== Phosphorylation changes in human blood CD8+ T cells stimulated with prostaglandin E2 ==

CD8+ T cells were isolated from the blood of healthy human donors and either left untreated or exposed to prostaglandin E2 (PGE2). Phosphopeptides were then enriched on titanium-ion affinity material and measured by label-free mass spectrometry. PGE2 is a lipid mediator that acts through four G protein-coupled receptors, EP1 to EP4. EP2 and EP4 raise cyclic AMP and activate protein kinase A, which is generally immunosuppressive in T cells, while EP1 is linked to calcium signalling and EP3 mainly lowers cyclic AMP.

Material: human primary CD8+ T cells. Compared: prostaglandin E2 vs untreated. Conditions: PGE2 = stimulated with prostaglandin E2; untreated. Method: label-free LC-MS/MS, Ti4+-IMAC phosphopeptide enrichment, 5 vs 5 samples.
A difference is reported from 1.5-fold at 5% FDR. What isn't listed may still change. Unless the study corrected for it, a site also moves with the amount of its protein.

Of 2617 phosphorylation sites compared, 82 were higher and 58 lower in “PGE2” than in “untreated”.

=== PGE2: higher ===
SEPTIN1 S320 [Q8WYJ6]: 71-fold; NF2 S518 [P35240]: 11-fold; SPN S355 [P16150]: 10-fold; SPTBN1 S2161 [Q01082]: 10-fold; RGS3 S917 [P49796]: 9.1-fold; TMEFF1 S50 [Q8IYR6]: 9-fold; KHDRBS1 S20 [Q07666]: 8.9-fold; WAS S234 [P42768]: 8.3-fold; RIPOR2 S573 [Q9Y4F9]: 7.7-fold; STK26 S4 [Q9P289]: 7.1-fold; NUMA1 S2047 [Q14980]: 7-fold; RPS6 S235 [P62753]: 6.4-fold; ERF S531 [P50548]: 6.2-fold; NFATC2 S326 [Q13469]: 5.4-fold.
SYNE1 S8704 [Q8NF91]: 5.1-fold; SON S1556 [P18583]: 5.1-fold; SRRM2 S2426 [Q9UQ35]: 5.1-fold; TESPA1 S311 [A2RU30]: 4.9-fold; NT5C2 S511 [P49902]: 4.5-fold; PXN S322 [P49023]: 4.5-fold; TAOK1 S9 [Q7L7X3]: 4.4-fold; LIME1 S95 [Q9H400]: 4.3-fold; CAST S133 [P20810]: 4.2-fold; SLC12A6 S32 [Q9UHW9]: 4.2-fold; NDRG1 S2 [Q92597]: 4.1-fold; SNW1 S224 and/or S232 [Q13573]: 4.1-fold; RIPOR2 S341 [Q9Y4F9]: 4-fold; PFKL S775 [P17858]: 4-fold.
SH3BP1 S550 [Q9Y3L3]: 4-fold; LSP1 S218 [P33241]: 4-fold; AKAP13 T2467 [Q12802]: 4-fold; CCNY S83 [Q8ND76]: 3.8-fold; FUBP1 S99 [Q96AE4]: 3.8-fold; AHNAK S5448 [Q09666]: 3.8-fold; SRRM2 S1179 [Q9UQ35]: 3.7-fold; VIM S26 [P08670]: 3.6-fold; CAD S1406 [P27708]: 3.6-fold; SPATA13 S638 [Q96N96]: 3.5-fold; LASP1 S146 [Q14847]: 3.5-fold; EIF2S2 S2 [P20042]: 3.2-fold; AP3D1 S658 [O14617]: 3.2-fold; PLCG1 S1233 [P19174]: 3-fold.
KLC4 S566 [Q9NSK0]: 3-fold; BLOC1S5 S25 [Q8TDH9]: 3-fold; OPTN S342 [Q96CV9]: 2.8-fold; SIPA1 S74 [Q96FS4]: 2.7-fold; UBE2O S515 [Q9C0C9]: 2.7-fold; RCSD1 S177 [Q6JBY9]: 2.7-fold; RANBP2 S1509 [P49792]: 2.6-fold; PWP1 S485 [Q13610]: 2.6-fold; VASP S239 [P50552]: 2.6-fold; SCRIB S1378 [Q14160]: 2.6-fold; IRAG2 T375 [Q12912]: 2.5-fold; CCS S267 [O14618]: 2.5-fold; FLNA T2336 [P21333]: 2.5-fold; TACC3 S558 [Q9Y6A5]: 2.5-fold.
PSTPIP1 S312 [O43586]: 2.5-fold; IL16 S863 [Q14005]: 2.4-fold; BCR S473 [P11274]: 2.4-fold; PHKA2 S729 [P46019]: 2.3-fold; LRCH3 S415 [Q96II8]: 2.2-fold; PLCB2 S958 [Q00722]: 2.2-fold; NEK4 S639 [P51957]: 2.2-fold; DOCK10 S1257 [Q96BY6]: 2.2-fold; C16orf54 T220 [Q6UWD8]: 2.2-fold; LRCH4 S432 [O75427]: 2.1-fold; VIM S39 [P08670]: 2.1-fold; SERBP1 S203 [Q8NC51]: 2.1-fold; PLEKHG3 S741 [A1L390]: 2.1-fold; VIM S72 [P08670]: 2.1-fold.
PLEKHF2 S16 [Q9H8W4]: 2.1-fold; CLIP1/CLIP2 S348 [P30622]: 2.1-fold; DENND4C S1184 [Q5VZ89]: 2.1-fold; RASAL3 S994 [Q86YV0]: 2.1-fold; EPB41 S709 [P11171]: 2-fold; CCNY S324 [Q8ND76]: 2-fold; WDR44 S262 [Q5JSH3]: 2-fold; GPRIN3 S636 [Q6ZVF9]: 2-fold; URI1 S372 [O94763]: 2-fold; EHBP1L1 S1273 [Q8N3D4]: 1.9-fold; TBC1D15 S70 [Q8TC07]: 1.9-fold; BORCS6 T196 [Q96GS4]: 1.7-fold.

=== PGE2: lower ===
H1-5 T4 [P16401]: 25-fold; HDAC1 S393 [Q13547]: 6.1-fold; ADNP S11 [Q9H2P0]: 5.5-fold; MYCBP2 S2985 [O75592]: 5-fold; PPP1R12A S445 [O14974]: 4.9-fold; GMIP S923 [Q9P107]: 4.2-fold; EFHD2 S76 [Q96C19]: 3.9-fold; NPM1 S70 [P06748]: 3.9-fold; DBNL S275 [Q9UJU6]: 3.4-fold; GATAD2A T49 [Q86YP4]: 3.4-fold; RAP1GAP2 S9 [Q684P5]: 3.4-fold; TOR1AIP1 S143 [Q5JTV8]: 3.3-fold; EFHD2 S74 [Q96C19]: 3.3-fold; SIPA1 S67 [Q96FS4]: 3.3-fold; MYCBP2 S2812 [O75592]: 3.3-fold; RCSD1 S116 [Q6JBY9]: 3.2-fold; MYL12A S19 [P19105]: 3.2-fold; SF3B1 T142 [O75533]: 3.1-fold; CRTC3 S62 [Q6UUV7]: 3.1-fold; ARAP1 S229 [Q96P48]: 3.1-fold; PTPN7 S44 [P35236]: 3-fold; P2RY8 S332 [Q86VZ1]: 3-fold; SH3KBP1 S230 [Q96B97]: 3-fold; TMSB4X S2 [P62328]: 2.9-fold; ZYX S259 [Q15942]: 2.9-fold; AHNAK S5739 [Q09666]: 2.8-fold; PRPSAP2 S227 [O60256]: 2.8-fold; PCNP S119 [Q8WW12]: 2.8-fold; RCSD1 S127 [Q6JBY9]: 2.7-fold.
GATAD2B S334 [Q8WXI9]: 2.7-fold; EVL S152 [Q9UI08]: 2.6-fold; SCAF4 S154 [O95104]: 2.6-fold; MYL12A T18 [P19105]: 2.6-fold; SUB1 S55 [P53999]: 2.6-fold; PSTPIP1 S318 [O43586]: 2.5-fold; RGS3 S1044 [P49796]: 2.5-fold; PDLIM2 S134 [Q96JY6]: 2.4-fold; EIF5B S135 and/or S137 [O60841]: 2.4-fold; DOCK8 S2082 [Q8NF50]: 2.4-fold; SERBP1 S330 [Q8NC51]: 2.3-fold; YTHDC1 S424 [Q96MU7]: 2.3-fold; ACLY S481 [P53396]: 2.3-fold; FLI1 S39 [Q01543]: 2.2-fold; PMS2P1 S234 [A4D2B8]: 2.1-fold; PMS2P1 S222 and/or S228 [A4D2B8]: 2.1-fold; ILKAP S13 [Q9H0C8]: 2.1-fold; CLASP2 S596 [O75122]: 2.1-fold; ARHGEF18 S1291 [Q6ZSZ5]: 2.1-fold; DOCK8 S904 [Q8NF50]: 2.1-fold; RASAL3 S228 [Q86YV0]: 2-fold; ARHGAP45 S569 [Q92619]: 2-fold; DOCK2 S1731 [Q92608]: 2-fold; LSP1 S252 [P33241]: 1.9-fold; VIM S430 [P08670]: 1.9-fold; PNN S443 [Q9H307]: 1.9-fold; SH3KBP1 S587 [Q96B97]: 1.8-fold; RAB11FIP1 S435 [Q6WKZ4]: 1.8-fold; PTK2B S375 [Q14289]: 1.7-fold.

CRTC3 S62, a site kept phosphorylated by salt-inducible kinases that cyclic AMP signalling inhibits, loses phosphorylation. This fits the expected cAMP-driven response. Many of the sites that gain phosphorylation sit on cytoskeletal and polarity regulators such as merlin, leukosialin, WAS, paxillin and RIPOR2, and ribosomal protein S6 S235 also rises. Each value reflects the abundance of a phosphopeptide, which mixes changes in phosphorylation with any change in the amount of the protein.